# Mus musculus L3mbtl2 (Lethal(3)malignant brain tumor-like protein 2)

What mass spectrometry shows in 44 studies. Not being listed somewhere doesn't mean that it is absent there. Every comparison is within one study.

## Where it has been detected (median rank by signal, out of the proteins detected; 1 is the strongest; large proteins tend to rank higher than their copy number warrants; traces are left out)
* IMG microglial cells — no. 2000 of 8300 (1 study)
* Hepa 1-6 cells — no. 2400 of 7800 (1 study)
* pluripotent stem cells — no. 2700 of 7000 (1 study)
* spinal cord macrophages — no. 3500 of 8400 (1 study)
* embryonic stem cells — no. 2900 of 5300 (19 studies, middle half 2600 to 3200)
* gastruloids — no. 3100 of 5000 (1 study)
* microglia — no. 4700 of 8500 (2 studies, 2700 to 6700)
* CD8+ T cells — no. 4500 of 6800 (3 studies, 4000 to 5300)
* somites — no. 4800 of 7500 (1 study)
* hematopoietic progenitor cells — no. 4500 of 6600 (1 study)
* posterior presomitic mesoderm — no. 4800 of 7400 (1 study)
* anterior presomitic mesoderm — no. 4900 of 7500 (1 study)
* embryonic fibroblasts — no. 5100 of 7700 (1 study)
* glomeruli — no. 6600 of 9700 (1 study)

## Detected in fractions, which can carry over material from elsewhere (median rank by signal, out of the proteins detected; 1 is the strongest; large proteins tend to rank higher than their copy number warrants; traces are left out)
* embryonic stem cells, chromatin — no. 860 of 6100 (2 studies, 510 to 1200)
* pluripotent stem cells, chromatin — no. 920 of 5600 (1 study)
* embryonic stem cells, mitotic chromosomes — no. 930 of 3100 (1 study)
* embryonic stem cells, nuclear extract — no. 1100 of 3800 (1 study)

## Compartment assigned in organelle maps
* nuclear chromatin — E14TG2a cells
* chromatin — E14TG2a cells

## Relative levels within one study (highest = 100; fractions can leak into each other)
* fractions of neural stem cells: nucleus 100, whole 35, cytosol 12

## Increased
* LPS + IL-4 stimulation vs naive — primary B cells from mouse lymph nodes, activated in culture — 4.6× (n=3)
* activated vs naive — primary B cells from mouse lymph nodes — 4× (n=3)
* LPS and IL-4 (24 h) vs naive — CD19+ B cells sorted from lymph nodes of adult C57BL/6 mice — 1.8× (n=3)
* anti-CD40 (40 h) vs naive — B cells purified from lymph nodes of adult C57BL/6 mice — 1.6× (n=3)
* anti-CD40 + IL-4 (40 h) vs naive — B cells purified from lymph nodes of adult C57BL/6 mice — 2.4× (n=3)
* anti-IgM (40 h) vs naive — B cells purified from lymph nodes of adult C57BL/6 mice — 2× (n=3)
* anti-IgM + anti-CD40 (40 h) vs naive — B cells purified from lymph nodes of adult C57BL/6 mice — 2.8× (n=3); this study has 2 more such comparisons
* 24 h of epiblast-like cell induction vs untreated — mouse embryonic stem cells (E14TG2a) differentiated towards epiblast-like cells — 1.8× (n=4)

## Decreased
* Ctu1 knockout vs control, both with 50 nM rapamycin — mouse EPP2 pancreatic cancer cells with doxycycline-induced Cas9 — 1.9× (n=5)
* Elp3 knockout vs control, both with 50 nM rapamycin — mouse EPP2 pancreatic cancer cells with doxycycline-induced Cas9 — 1.9× (n=5)
* 50 nM rapamycin (40 h) vs DMSO in Ctu1 knockout cells — mouse EPP2 pancreatic cancer cells with doxycycline-induced Cas9 — 1.7× (n=5)
* Lrrc58 siRNA B vs scramble siRNA — primary hepatocytes isolated from mouse liver, cultured — 1.4× (n=5)

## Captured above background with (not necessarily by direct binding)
* Mta2-GFP pull-down vs untagged control pull-down — anti-GFP pull-downs from nuclear extracts of mouse E14 embryonic stem cells — quantified only in Mta2 bait (n=3, technical repeats)
* Mta2-GFP pull-down vs untagged control pull-down, both after Mbd3 deletion — anti-GFP pull-downs from nuclear extracts of mouse E14 embryonic stem cells — quantified only in Mta2 bait Mbd3 deleted (n=3, technical repeats)
* CBX7 reader-BASU pull-down vs nuclear BASU alone — streptavidin pull-downs of nuclear lysates from mouse embryonic stem cells expressing BASU-tagged constructs — 2.1× (n=4)
* CBX7-TAF3 dual reader-BASU pull-down vs nuclear BASU alone — streptavidin pull-downs of nuclear lysates from mouse embryonic stem cells expressing BASU-tagged constructs — 3× (n=4)
* TAF3 reader-BASU pull-down vs nuclear BASU alone — streptavidin pull-downs of nuclear lysates from mouse embryonic stem cells expressing BASU-tagged constructs — 2.2× (n=4)

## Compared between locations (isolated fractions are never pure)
* BFP-positive vs reporter-negative cells — FACS-sorted cells from mouse embryonic stem cell-derived gastruloids — quantified only in BFP-positive (n=3)
* nucleus vs whole cell input — mouse neural stem cells — 2.9× higher (n=4)
* nucleus vs cytosol — mouse neural stem cells — 7.4× higher (n=4)

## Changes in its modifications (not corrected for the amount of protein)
* S67 phosphorylation (P59178): MEK inhibitor vs DMSO — mouse Ba/F3 pro-B cells expressing JAK2 V617F — quantified only in DMSO (n=4)
* S67 phosphorylation (P59178): day 3 vs day 1 after plating, wild-type Erk1 — mouse NIH3T3 cell clones stably expressing human Erk1 — 1.8× lower (n=3)
* S685 and/or S687 phosphorylation (P59178): 450 mOsm/l medium vs 350 mOsm/l control, both at 37 °C — quiescent primary lung fibroblasts from mice, grown to confluence in culture — 1.3× higher (n=2)
* S685 and/or S687 phosphorylation (P59178): 32 °C vs 37 °C, both in 350 mOsm/l medium — quiescent primary lung fibroblasts from mice, grown to confluence in culture — 1.3× higher (n=2)
* T66 phosphorylation (UID135812): 1 Gy X-rays vs unirradiated, 4 h after irradiation — mouse IB10 embryonic stem cells — 2.6× lower (n=6)